# XP_020949539.1 (peptidyl-prolyl cis-trans isomerase B), Sus scrofa

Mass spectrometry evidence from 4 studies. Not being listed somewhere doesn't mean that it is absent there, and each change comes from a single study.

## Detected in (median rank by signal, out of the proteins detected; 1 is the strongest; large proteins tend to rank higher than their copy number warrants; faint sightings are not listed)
* muscle satellite cells; #270 of 2700 (1 study)
* maxillary alveolar bone; #210 of 430 (1 study)
* heart; #430 of 1700 (1 study)
* skeletal muscle (upper arm); #500 of 1600 (1 study)
* skeletal muscle (thigh); #560 of 1700 (1 study)
* skeletal muscle; #570 of 1800 (2 studies, 560 to 570)

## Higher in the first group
* skeletal muscle of domestic pigs | DMD exon 52 deletion vs wild type, younger than 1 week | 2.2-fold (n=4)